PC 15-MHDA_20:4

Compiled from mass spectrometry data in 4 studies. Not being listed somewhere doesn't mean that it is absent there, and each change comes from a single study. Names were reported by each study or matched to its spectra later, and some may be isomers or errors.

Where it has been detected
- blood plasma (Mus musculus); 2 studies
- HT-1080 cells (Homo sapiens); 1 study
- heart (Mus musculus); 1 study
- heart ventricle (Mus musculus); 1 study

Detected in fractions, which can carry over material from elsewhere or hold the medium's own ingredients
- skeletal muscle, mitochondria (Homo sapiens); 1 study

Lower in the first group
- alkylglycerol diet vs standard chow, in dilated cardiomyopathy [blood plasma of 26-week-old female mice]: 2x (n=7)
- alkylglycerol diet vs standard chow, in non-transgenic mice [blood plasma of 26-week-old female mice]: 1.9x (n=11)
- alkylglycerol diet vs standard chow, in dilated cardiomyopathy [blood plasma of 26-week-old male mice]: 1.6x (n=8)